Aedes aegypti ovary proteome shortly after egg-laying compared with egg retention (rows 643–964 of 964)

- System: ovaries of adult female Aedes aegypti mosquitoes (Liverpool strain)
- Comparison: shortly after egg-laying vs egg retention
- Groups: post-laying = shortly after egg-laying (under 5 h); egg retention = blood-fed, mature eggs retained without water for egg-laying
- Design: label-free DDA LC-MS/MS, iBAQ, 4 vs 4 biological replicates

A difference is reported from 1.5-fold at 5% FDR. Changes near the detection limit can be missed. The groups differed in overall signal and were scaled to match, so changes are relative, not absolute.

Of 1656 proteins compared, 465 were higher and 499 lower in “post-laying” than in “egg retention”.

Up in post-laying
id,protein,fold_change,replicates_agreeing,q
XP_001648457.11,"1,5-anhydro-D-fructose reductase",3.6×,4/4,0.004
XP_001649896.2,NADH dehydrogenase [ubiquinone] 1 alpha subcomplex subunit 5,3.6×,4/4,0.008
XP_001661109.1,troponin I isoform X2,3.6×,4/4,0.0001
XP_001662178.1,THUMP domain-containing protein 1 homolog,3.6×,4/4,0.0003
XP_001658910.1,cytochrome b-c1 complex subunit 9,3.5×,4/4,0.0003
XP_001647991.1,hydroxylysine kinase,3.5×,4/4,0.001
XP_021710830.1,transcriptional activator protein Pur-beta isoform X2,3.5×,4/4,0.006
XP_021693219.1,ubiquitin-conjugating enzyme E2 H,3.5×,4/4,0.007
XP_021708350.1,protein DEK isoform X2,3.5×,4/4,0.005
XP_001653144.1,heterogeneous nuclear ribonucleoprotein 27C,3.5×,4/4,0.0004
XP_001653877.1,pyridoxal kinase,3.5×,4/4,0.003
XP_021693052.1,uncharacterized protein LOC5578654 isoform X1,3.5×,4/4,0.01
XP_021712876.1,bifunctional glutamate/proline--tRNA ligase,3.4×,4/4,0.0005
XP_021693606.1,endochitinase A,3.4×,4/4,0.005
XP_021709146.1,serine/threonine-protein phosphatase PP1-beta catalytic subunit isoform X2,3.4×,4/4,0.0004
XP_001651557.2,activator of 90 kDa heat shock protein ATPase homolog 1,3.4×,4/4,0.02
XP_001662409.1,actin-related protein 3,3.4×,4/4,0.002
XP_001654826.2,dolichyl-diphosphooligosaccharide--protein glycosyltransferase 48 kDa subunit,3.4×,4/4,0.03
XP_021713227.1,atlastin,3.4×,4/4,0.004
XP_001652321.1,uncharacterized protein LOC5568498,3.3×,4/4,0.001
XP_021696955.1,mitochondrial import receptor subunit TOM22 homolog,3.3×,4/4,0.01
XP_001653466.1,"ATP synthase subunit gamma, mitochondrial",3.3×,4/4,0.02
XP_001654065.1,uncharacterized protein LOC5572533 isoform X1,3.3×,4/4,0.0006
XP_021705972.1,protein SEC13 homolog,3.3×,4/4,0.02
XP_021702261.1,ubiquitin carboxyl-terminal hydrolase 7,3.3×,4/4,0.0009
XP_001651793.1,nuclear RNA export factor 2,3.3×,4/4,0.008
XP_001653219.1,serine protease inhibitor 88Ea isoform X2,3.3×,4/4,0.005
XP_001649428.2,uncharacterized protein LOC5565084,3.3×,4/4,0.02
XP_021693738.1,src substrate cortactin-like isoform X1,3.3×,4/4,0.007
XP_011493455.1,"probable splicing factor, arginine/serine-rich 6",3.2×,4/4,0.02
XP_001650853.1,annexin B10 isoform X1,3.2×,4/4,0.0006
XP_001660001.1,"NADH dehydrogenase [ubiquinone] 1 alpha subcomplex subunit 9, mitochondrial",3.2×,4/4,0.03
XP_001662150.1,L-lactate dehydrogenase,3.2×,4/4,0.02
XP_021695560.1,V-type proton ATPase subunit d 1,3.2×,4/4,0.006
XP_021709749.1,far upstream element-binding protein 1,3.2×,4/4,0.002
XP_021709200.1,isochorismatase domain-containing protein 1-like,3.2×,4/4,0.005
XP_001660495.2,retinal dehydrogenase 1,3.2×,4/4,0.0005
XP_001663974.1,glia maturation factor gamma,3.2×,4/4,0.002
XP_001651220.2,protein PRRC1,3.2×,4/4,0.005
XP_021707869.1,methylthioribose-1-phosphate isomerase,3.2×,4/4,0.0006
XP_021693375.1,protein BCCIP homolog,3.1×,4/4,0.01
XP_021695081.1,uncharacterized protein LOC5571723 isoform X2,3.1×,4/4,0.02
XP_001651725.1,heterogeneous nuclear ribonucleoprotein H3 isoform X1,3.1×,4/4,0.001
XP_001661437.2,ubiquitin carboxyl-terminal hydrolase 45,3.1×,4/4,0.02
XP_001650331.1,tubulin beta chain,3.1×,4/4,0.0006
XP_001659166.1,uncharacterized protein LOC5570480,3×,4/4,6e-05
XP_021699661.1,methenyltetrahydrofolate synthase domain-containing protein,3×,4/4,8e-05
XP_001662668.2,uncharacterized protein LOC5576475,3×,4/4,0.002
XP_001649604.1,ruvB-like helicase 1,3×,4/4,0.0007
XP_001653706.2,glutathione synthetase isoform X2,3×,4/4,0.02
XP_001661808.2,inactive peptidyl-prolyl cis-trans isomerase shutdown,3×,4/4,0.05
XP_021700268.1,choline/ethanolamine kinase isoform X4,3×,4/4,0.0006
XP_001652982.2,uncharacterized protein LOC5569767,3×,4/4,0.006
XP_021705306.1,ADP-ribosylation factor 2,3×,4/4,0.0006
XP_021696170.1,histone deacetylase Rpd3,3×,4/4,0.02
XP_001655820.1,protein krasavietz,2.9×,4/4,0.0004
XP_001651990.1,uncharacterized protein LOC5568054,2.9×,4/4,0.01
XP_001656940.1,F-box-like/WD repeat-containing protein TBL1XR1,2.9×,4/4,0.007
XP_021712667.1,actin-related protein 2/3 complex subunit 3-like,2.9×,4/4,0.005
XP_001659963.1actin,"actin, muscle",2.9×,4/4,7e-05
XP_021695260.1,chloride intracellular channel exc-4 isoform X3,2.9×,4/4,0.0002
XP_021693106.1,C-terminal-binding protein isoform X1,2.9×,4/4,0.0005
XP_001650135.1,Golgi phosphoprotein 3 homolog sauron,2.9×,4/4,0.04
XP_001648130.1,chromatin-remodeling complex ATPase chain Iswi,2.9×,3/3,0.04
XP_001659807.1,uncharacterized protein LOC5571609,2.8×,4/4,0.003
XP_001660893.2,aminoacyl tRNA synthase complex-interacting multifunctional protein 1,2.8×,4/4,0.01
XP_001660515.1,"ATP synthase subunit e, mitochondrial",2.8×,4/4,0.004
XP_021705515.1,protein RCC2 homolog,2.8×,4/4,0.03
XP_021694111.1,neurochondrin homolog,2.8×,4/4,0.0008
XP_001655929.1,myosin light chain alkali isoform X1,2.8×,4/4,0.003
XP_001652964.1,cytochrome b-c1 complex subunit 7,2.8×,4/4,0.002
XP_021707726.1,clustered mitochondria protein homolog,2.7×,4/4,0.02
XP_001650005.1,ras-related protein Rab-2A,2.7×,4/4,0.01
XP_001660583.2,glutamate-rich WD repeat-containing protein 1,2.7×,4/4,0.007
XP_001657121.1,diphosphoinositol polyphosphate phosphohydrolase 1,2.7×,4/4,0.02
XP_001649893.1,uncharacterized protein C45G9.7,2.7×,4/4,0.02
XP_021707375.1,"tropomyosin-1, isoforms 9A/A/B isoform X24",2.7×,4/4,0.02
XP_021712918.1,regulator of chromosome condensation-like,2.7×,4/4,0.002
XP_021693639.1,moesin/ezrin/radixin homolog 1 isoform X6,2.7×,4/4,6e-05
XP_011493478.16-pyruvoyltetrahydrobiopte,6-pyruvoyl tetrahydrobiopterin synthase,2.7×,4/4,0.01
XP_001654363.1,uncharacterized protein LOC5573031 isoform X2,2.7×,4/4,0.0001
XP_001656071.2,"isoleucine--tRNA ligase, cytoplasmic",2.7×,4/4,0.01
XP_021694819.1,cytosolic purine 5-nucleotidase isoform X3,2.7×,4/4,0.004
XP_001650977.2,basement membrane-specific heparan sulfate proteoglycan core protein,2.6×,4/4,0.002
XP_021700790.1,"cGMP-dependent protein kinase, isozyme 2 forms cD4/T1/T3A/T3B isoform X2",2.6×,4/4,0.02
XP_001652722.1,serine-threonine kinase receptor-associated protein,2.6×,4/4,0.05
XP_001653737.2,probable aminopeptidase NPEPL1,2.6×,4/4,0.0009
XP_001661554.1,programmed cell death 6-interacting protein,2.6×,4/4,0.002
XP_001658153.1,"dynein heavy chain, cytoplasmic isoform X11",2.6×,4/4,0.02
XP_021699235.1,uncharacterized protein LOC5577147 isoform X3,2.6×,4/4,0.002
XP_021708280.1,ras-like protein 3,2.6×,4/4,0.04
XP_001660470.2,alanine aminotransferase 1,2.6×,4/4,0.004
XP_021695404.1,V-type proton ATPase subunit C isoform X2,2.6×,4/4,0.001
XP_001649906.1,protein lin-7 homolog C,2.6×,3/3,0.04
XP_021699000.1,LIM and SH3 domain protein Lasp isoform X1,2.5×,4/4,0.02
XP_021703823.1,reticulon-1-A isoform X4,2.5×,4/4,0.01
XP_001650332.1,tubulin beta chain isoform X1,2.5×,4/4,0.01
XP_021711910.1,"short-chain specific acyl-CoA dehydrogenase, mitochondrial-like",2.5×,4/4,0.008
XP_001663424.2,acidic endochitinase SP2,2.5×,4/4,0.004
XP_001649117.1,C-Myc-binding protein,2.5×,4/4,0.008
XP_001659164.1,leucine-rich repeat transmembrane neuronal protein 3,2.5×,4/4,0.0003
XP_021707380.1,tropomyosin-2 isoform X27,2.5×,4/4,0.002
XP_001654322.2,selenium-binding protein 1-B,2.5×,4/4,0.01
XP_001654613.1,FK506-binding protein 59 isoform X1,2.5×,4/4,0.001
XP_001651109.1,uncharacterized protein LOC5566701 isoform X3,2.5×,4/4,0.005
XP_001657239.1,glutaredoxin-C4 isoform X2,2.5×,4/4,0.04
XP_001650980.2,glutamate--cysteine ligase regulatory subunit,2.4×,4/4,0.001
XP_001660605.1,ATP-binding cassette sub-family E member 1,2.4×,4/4,0.005
XP_001662377.1,peflin,2.4×,4/4,0.04
XP_001661560.2,25S rRNA (cytosine-C(5))-methyltransferase nop2,2.4×,4/4,0.004
XP_021712519.1,voltage-dependent anion-selective channel,2.4×,4/4,0.006
XP_001654349.2,xylulose kinase,2.4×,4/4,0.04
XP_001647679.1,protein-L-isoaspartate(D-aspartate) O-methyltransferase,2.4×,4/4,0.03
XP_021707382.1,tropomyosin-2 isoform X29,2.4×,4/4,0.006
XP_021713091.1,serine/threonine-protein phosphatase 2A 56 kDa regulatory subunit epsilon isoform,2.3×,4/4,0.02
XP_021697111.1,putative glutamate synthase,2.3×,4/4,0.002
XP_021709633.1,"troponin T, skeletal muscle isoform X5",2.2×,4/4,0.004
XP_001657229.1,methionine aminopeptidase 1,2.2×,4/4,0.05
XP_001659450.1,probable small nuclear ribonucleoprotein G,2.2×,4/4,0.03
XP_001657794.2,"leucine--tRNA ligase, cytoplasmic",2.2×,4/4,0.01
XP_021693969.1,modifier of mdg4 isoform X7,2.2×,4/4,0.006
XP_001658696.2,ran GTPase-activating protein,2.2×,4/4,0.007
XP_001656680.1,NHP2-like protein 1 homolog,2.2×,4/4,0.002
XP_001652323.1,myophilin,2.2×,4/4,0.0006
XP_021709998.1,tropomyosin-1,2.2×,4/4,0.01
XP_021693792.1,GILT-like protein 1 isoform X2,2.2×,4/4,0.0005
XP_021709261.1,phosphatidylinositol transfer protein alpha isoform isoform X1,2.1×,4/4,0.002
XP_001657982.1,heat shock protein beta-1 isoform X4,2.1×,4/4,0.02
XP_001662357.1,developmentally-regulated GTP-binding protein 2,2.1×,4/4,0.03
XP_021708848.1,cdc42 homolog,2.1×,4/4,0.02
XP_001659940.1,nuclear migration protein nudC,2.1×,4/4,0.05
XP_001651796.1,eukaryotic translation initiation factor 3 subunit K,2.1×,4/4,0.0009
XP_021703285.1,uncharacterized protein LOC5576894,2×,4/4,0.03
XP_001654090.1,probable small nuclear ribonucleoprotein Sm D2,2×,4/4,0.001
XP_021693565.1,papilin isoform X3,2×,4/4,0.007
XP_001659163.2,acidic leucine-rich nuclear phosphoprotein 32 family member A,2×,4/4,0.0007
XP_001661504.1,probable small nuclear ribonucleoprotein E,2×,4/4,0.003
XP_021699822.1,heterogeneous nuclear ribonucleoprotein K isoform X1,2×,4/4,0.005
XP_001662155.1,DEAD-box helicase Dbp80,2×,4/4,0.05
XP_021702045.1,CCHC-type zinc finger protein CG3800,2×,4/4,0.01
XP_001657882.2,"tyrosine--tRNA ligase, cytoplasmic",2×,4/4,0.03
XP_021701320.1,protein phosphatase 1 regulatory subunit 7 isoform X2,1.9×,4/4,0.02
XP_001655176.1,actin-5C,1.9×,4/4,0.003
XP_021706324.1,glutamate--cysteine ligase,1.9×,4/4,0.008
XP_021709394.1,probable glutamine--tRNA ligase,1.9×,4/4,0.02
XP_001659167.2,leucine-rich repeat transmembrane neuronal protein 4 isoform X1,1.8×,4/4,0.004
XP_001650852.2,annexin B10,1.8×,4/4,0.003
XP_001652073.1,troponin C isoform X2,1.8×,4/4,0.05
XP_001660206.1,acyl-protein thioesterase 2,1.8×,4/4,0.02
XP_001655863.1,casein kinase II subunit alpha,1.8×,4/4,0.02
XP_001658759.1,eukaryotic translation initiation factor 3 subunit H,1.8×,4/4,0.01
XP_001659180.1,proteasome inhibitor PI31 subunit,1.7×,4/4,0.03
XP_021706303.1,glutathione S-transferase 1,1.7×,4/4,0.007
XP_021698346.1,microtubule-associated protein RP/EB family member 1 isoform X3,1.6×,4/4,0.01
XP_021696001.114-3-3proteinzetaisoformX1,14-3-3 protein zeta isoform X1,1.6×,4/4,0.008
XP_001659715.1,eukaryotic translation initiation factor 3 subunit F,1.6×,4/4,0.01
XP_011493143.1,acidic leucine-rich nuclear phosphoprotein 32 family member B,1.6×,4/4,0.01
XP_021703657.1,ubiquitin carboxyl-terminal hydrolase 14,1.6×,4/4,0.05
XP_021703523.1,glycine--tRNA ligase isoform X2,1.6×,4/4,0.04
XP_001653862.1,eukaryotic translation initiation factor 3 subunit L,1.6×,4/4,0.02
XP_021706834.1,60S ribosomal protein L30,1.5×,4/4,0.03

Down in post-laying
id,protein_name,fold_change,replicates_agreeing,q
XP_001651232.2,serine protease inhibitor 27A,3×,4/4,0.01
XP_021700865.1,alpha-protein kinase 1,3×,3/3,0.02
XP_001653441.1,RNA polymerase II transcriptional coactivator,3×,4/4,0.0001
XP_021710373.1,protein disulfide-isomerase A6 homolog,3×,4/4,0.003
XP_001650264.1,reticulon-1 isoform X1,3×,4/4,0.001
XP_021705412.1,DNA polymerase delta catalytic subunit,3×,4/4,0.01
XP_021700839.1,sepiapterin reductase,2.9×,4/4,0.0002
XP_001648452.3,peroxiredoxin 1,2.9×,4/4,0.0001
XP_021697939.1,FAS-associated factor 1 isoform X2,2.9×,4/4,0.02
XP_021707150.1,apolipophorins,2.9×,4/4,0.02
XP_001653736.1,ankyrin repeat domain-containing protein 49,2.9×,4/4,0.02
XP_021704607.1,proteasomal ubiquitin receptor ADRM1 homolog isoform X3,2.8×,4/4,0.002
XP_021703590.1,AP-1 complex subunit gamma-1 isoform X5,2.8×,4/4,0.003
XP_001648944.1,eukaryotic translation initiation factor 3 subunit M,2.8×,4/4,0.0002
XP_001653427.2,exportin-2,2.7×,4/4,0.001
XP_001655800.2,fumarylacetoacetase,2.7×,4/4,0.006
XP_021694880.1,phosphatidylinositol transfer protein CSR1,2.7×,4/4,0.0006
XP_001652571.1,gamma-aminobutyric acid receptor-associated protein,2.7×,4/4,0.0002
XP_021707516.1,thymidylate synthase,2.7×,4/4,0.03
XP_001662951.1,endoplasmin,2.7×,4/4,0.001
XP_001649236.1,cytochrome c-2,2.7×,4/4,0.0001
XP_021694961.1,prostaglandin reductase 1,2.7×,4/4,0.03
XP_001659821.1,acyl-CoA-binding protein homolog,2.7×,4/4,0.0007
XP_001661237.1,delta-aminolevulinic acid dehydratase,2.6×,4/4,0.002
XP_021712235.1,peptidyl-prolyl cis-trans isomerase-like,2.6×,4/4,0.0001
XP_001661446.1,NADH dehydrogenase [ubiquinone] 1 alpha subcomplex subunit 7,2.6×,4/4,0.01
XP_001652824.1,T-complex protein 1 subunit delta,2.6×,4/4,0.0003
XP_001653890.2,cathepsin B,2.6×,4/4,0.0004
XP_001659524.1,apolipophorin-3,2.6×,4/4,0.02
XP_001660737.2,uncharacterized protein LOC5573121,2.6×,2/2,0.04
XP_021705653.1,elongin-C,2.6×,4/4,0.006
XP_001649899.11,"1,2-dihydroxy-3-keto-5-methylthiopentene dioxygenase",2.6×,4/4,0.03
XP_001648171.2,immunoglobulin-binding protein 1,2.6×,4/4,0.002
XP_001663844.1,thymosin beta,2.5×,4/4,0.0007
XP_011493026.1,glyceraldehyde-3-phosphate dehydrogenase 1,2.5×,4/4,7e-05
XP_001659087.2,uncharacterized protein LOC5570366,2.5×,4/4,0.02
XP_021702649.1,protein NDRG3 isoform X10,2.5×,4/4,0.05
XP_001659486.1,endothelial differentiation-related factor 1 homolog isoform X2,2.5×,4/4,0.001
XP_001660978.1,trifunctional purine biosynthetic protein adenosine-3,2.5×,4/4,0.001
XP_001664073.1,rutC family protein UK114,2.5×,4/4,0.03
XP_011493093.2,pyrimidodiazepine synthase,2.5×,4/4,0.001
XP_001654319.1,28 kDa heat- and acid-stable phosphoprotein,2.5×,4/4,0.001
XP_021694960.1,probable alpha-aspartyl dipeptidase,2.5×,4/4,0.04
XP_021704632.1,uncharacterized protein LOC110677731,2.4×,4/4,0.04
XP_001651544.1,heat shock protein 67B2,2.4×,4/4,0.03
XP_001656086.1,saccharopine dehydrogenase-like oxidoreductase,2.4×,4/4,0.01
XP_021705368.1,tryptase-2,2.4×,4/4,0.05
XP_001659195.2,DIS3-like exonuclease 2,2.4×,4/4,0.01
XP_001657499.1,probable elongation factor 1-beta,2.4×,4/4,0.0002
XP_001659196.2,protein disulfide-isomerase A3,2.4×,4/4,0.003
XP_001657714.1,DNA replication licensing factor Mcm7,2.4×,4/4,0.005
XP_001660027.1,transaldolase,2.4×,4/4,0.0006
XP_021700741.1,cholinesterase,2.4×,4/4,0.04
XP_021699452.1,S-methyl-5-thioadenosine phosphorylase,2.4×,4/4,0.0004
XP_021705167.1,alcohol dehydrogenase class-3,2.3×,4/4,0.002
XP_001648396.2,protein dj-1beta,2.3×,4/4,0.02
XP_021693379.1,putative aminopeptidase W07G4.4,2.3×,4/4,0.0003
XP_021706736.16-phosphofructo-2-kinase/f,"6-phosphofructo-2-kinase/fructose-2,6-bisphosphatase isoform X7",2.3×,4/4,0.04
XP_001662342.1,thioredoxin domain-containing protein 17,2.3×,4/4,0.01
XP_021696007.1,ATP-dependent 6-phosphofructokinase isoform X3,2.3×,4/4,0.01
XP_021701681.1,enhancer of mRNA-decapping protein 4 homolog isoform X2,2.3×,4/4,0.03
XP_021709361.1,coiled-coil domain-containing protein 124,2.3×,4/4,0.006
XP_001662512.1,nucleoside diphosphate kinase,2.3×,4/4,0.001
XP_021701309.1,fibrous sheath CABYR-binding protein isoform X2,2.3×,4/4,0.002
XP_001658262.2,uncharacterized protein LOC5568940 isoform X2,2.3×,4/4,0.0001
XP_001658071.1,PITH domain-containing protein GA19395,2.3×,4/4,0.007
XP_001658304.1,"probable NADH dehydrogenase [ubiquinone] iron-sulfur protein 6, mitochondrial",2.3×,4/4,0.01
XP_001660745.2,chitinase-like protein Idgf4,2.3×,4/4,0.01
XP_001661938.2,DNA replication licensing factor Mcm3,2.2×,4/4,0.02
XP_001655652.1,nascent polypeptide-associated complex subunit alpha,2.2×,4/4,0.0009
XP_001659136.1,protein disulfide-isomerase A5,2.2×,4/4,0.05
XP_001662952.2,bifunctional purine biosynthesis protein PURH,2.2×,4/4,0.004
XP_001656676.1,eukaryotic initiation factor 4A,2.1×,4/4,0.0002
XP_021692927.1,eukaryotic translation initiation factor 4B isoform X2,2.1×,4/4,0.02
XP_001662960.1,tubulin gamma-1 chain,2.1×,4/4,0.03
XP_021694158.1,uncharacterized protein LOC23687573 isoform X2,2.1×,4/4,0.007
XP_001662431.1,calmodulin,2.1×,4/4,0.006
XP_001662624.1,"histone H2A-beta, sperm",2.1×,4/4,0.04
XP_001661438.1,ATPase ASNA1 homolog,2.1×,4/4,0.03
XP_021698818.1,receptor expression-enhancing protein 5 isoform X1,2.1×,4/4,0.007
XP_021708152.1,NHL repeat-containing protein 2 isoform X3,2.1×,4/4,0.03
XP_001656981.1,T-complex protein 1 subunit eta,2.1×,4/4,0.001
XP_001659922.2,T-complex protein 1 subunit alpha,2.1×,4/4,0.003
XP_001654647.1,heat shock factor-binding protein 1,2.1×,3/3,0.05
XP_001652434.1,probable prefoldin subunit 6,2.1×,4/4,0.008
XP_001661804.1,ribose-5-phosphate isomerase,2×,4/4,0.005
XP_021698198.1,40S ribosomal protein S27,2×,4/4,0.008
XP_001661907.1,actin-interacting protein 1,1.9×,4/4,0.002
XP_001660886.2,ribulose-phosphate 3-epimerase,1.9×,4/4,0.02
XP_001654799.1,staphylococcal nuclease domain-containing protein 1,1.9×,4/4,0.003
XP_021702711.1,putative ATP-dependent RNA helicase me31b,1.9×,4/4,0.001
XP_001663434.1,importin subunit beta isoform X2,1.9×,4/4,0.002
XP_001653779.1,uncharacterized protein LOC5571752,1.9×,4/4,0.03
XP_001648269.1,replication protein A 32 kDa subunit,1.9×,4/4,0.02
XP_001664282.1,translationally-controlled tumor protein homolog,1.9×,4/4,0.002
XP_001657956.2,uroporphyrinogen decarboxylase isoform X2,1.8×,4/4,0.01
XP_001652354.1,T-complex protein 1 subunit zeta,1.8×,4/4,0.006
XP_001662665.1,"thioredoxin reductase 1, mitochondrial isoform X4",1.8×,4/4,0.006
XP_001663436.1,60S ribosomal protein L37a,1.8×,4/4,0.04
XP_001650442.1,protein SGT1 homolog,1.8×,4/4,0.01
XP_001658755.1,glutathione S-transferase 1,1.8×,4/4,0.04
XP_001659482.1,proteasome subunit beta type-1,1.8×,4/4,0.002
XP_001648490.1,stress-induced-phosphoprotein 1,1.8×,4/4,0.002
XP_001649399.1,26S proteasome regulatory subunit 10B,1.8×,4/4,0.002
XP_001659738.1,acidic leucine-rich nuclear phosphoprotein 32 family member A isoform X2,1.8×,4/4,0.002
XP_011493570.1,ubiquitin carboxyl-terminal hydrolase isozyme L5,1.8×,4/4,0.006
XP_021701454.1,leukotriene A-4 hydrolase isoform X3,1.8×,4/4,0.04
XP_021711510.1,flap endonuclease 1,1.8×,4/4,0.03
XP_001662445.1,26S proteasome non-ATPase regulatory subunit 8,1.8×,4/4,0.02
XP_001657955.1,60S ribosomal protein L31,1.8×,4/4,0.001
XP_001655853.1,26S proteasome regulatory subunit 4,1.8×,4/4,0.01
XP_001659921.1,probable elongation factor 1-delta isoform X3,1.8×,4/4,0.007
XP_021703582.1,T-complex protein 1 subunit epsilon,1.8×,4/4,0.002
XP_001654823.1,obg-like ATPase 1,1.7×,4/4,0.002
XP_011493116.1,protein disulfide-isomerase,1.7×,4/4,0.004
XP_001648196.16-phosphogluconolactonase[,6-phosphogluconolactonase,1.7×,4/4,0.01
XP_001655992.1,40S ribosomal protein S26,1.7×,4/4,0.01
XP_021699134.1,ubiquitin-conjugating enzyme E2 variant 1,1.7×,4/4,0.03
XP_001649644.1,26S proteasome non-ATPase regulatory subunit 14,1.7×,4/4,0.003
XP_021709482.1,60S ribosomal protein L17,1.7×,4/4,0.01
XP_021709388.1,heat shock 70 kDa protein cognate 2,1.7×,4/4,0.007
XP_021700868.1,SUMO-activating enzyme subunit 2,1.7×,4/4,0.01
XP_021697537.1,nucleoside-triphosphatase THEP1 isoform X2,1.7×,4/4,0.009
XP_001654110.2,putative peptidyl-prolyl cis-trans isomerase dodo,1.7×,4/4,0.04
XP_001647946.2,proteasome assembly chaperone 2,1.7×,4/4,0.02
XP_021695478.1,importin-7,1.7×,4/4,0.02
XP_001660595.1,T-complex protein 1 subunit gamma,1.7×,4/4,0.02
XP_001653914.1,uncharacterized protein LOC5580030,1.7×,4/4,0.005
XP_001649285.1,elongation factor 2 isoform X2,1.7×,4/4,0.002
XP_021711605.1,ubiquitin carboxyl-terminal hydrolase 5,1.6×,4/4,0.01
XP_001662954.2,replication protein A 70 kDa DNA-binding subunit,1.6×,4/4,0.04
XP_001663131.1,26S proteasome regulatory subunit 7,1.6×,4/4,0.02
XP_001650617.1,40S ribosomal protein S14,1.6×,4/4,0.02
XP_001662847.2,T-complex protein 1 subunit theta,1.6×,4/4,0.05
XP_001654420.1,polyadenylate-binding protein,1.6×,4/4,0.01
XP_001648476.1,26S proteasome non-ATPase regulatory subunit 12,1.6×,4/4,0.02
XP_001657748.2,calreticulin,1.6×,4/4,0.02
XP_001656819.1,proteasome subunit beta type-7,1.6×,4/4,0.01
XP_021694181.1,adenylosuccinate lyase,1.6×,4/4,0.04
XP_001658309.1,"threonine--tRNA ligase, cytoplasmic isoform X1",1.6×,4/4,0.01
XP_021707151.1,GILT-like protein 1,1.6×,4/4,0.02
XP_021700932.1,nuclear pore complex protein Nup50,1.6×,4/4,0.04
XP_001658844.1,bleomycin hydrolase isoform X2,1.6×,4/4,0.008
XP_001656939.1,60S acidic ribosomal protein P1,1.6×,4/4,0.02
XP_021708353.1,heat shock 70 kDa protein 4 isoform X2,1.6×,4/4,0.008
XP_001652846.1,60S ribosomal protein L21,1.6×,4/4,0.02
XP_001662374.1,eukaryotic translation initiation factor 3 subunit J,1.6×,4/4,0.04
XP_001663201.1,"cytochrome c oxidase subunit 5B, mitochondrial",1.6×,4/4,0.03
XP_021701844.1,ubiquitin-conjugating enzyme E2-17 kDa,1.6×,4/4,0.006
XP_021707889.1,eukaryotic peptide chain release factor subunit 1,1.6×,4/4,0.02
XP_001655453.1,26S proteasome regulatory subunit 6A-B,1.6×,4/4,0.03
XP_001660544.1,60S ribosomal protein L4,1.6×,4/4,0.05
XP_021700254.1,profilin,1.6×,4/4,0.02
XP_001650345.1,glycylpeptide N-tetradecanoyltransferase,1.5×,4/4,0.04
XP_001659319.2,probable protein phosphatase CG10417,1.5×,4/4,0.04
XP_021694661.1,T-complex protein 1 subunit beta,1.5×,4/4,0.02
XP_021695756.1,GTP-binding nuclear protein Ran,1.5×,4/4,0.008
XP_001655111.114-3-3proteinepsilon[Aedes,14-3-3 protein epsilon,1.5×,4/4,0.01
XP_021708174.1,xaa-Pro dipeptidase,1.5×,4/4,0.03
XP_001649059.1,60S acidic ribosomal protein P2,1.5×,4/4,0.04
XP_001650133.1,phosphoglycerate kinase,1.5×,4/4,0.02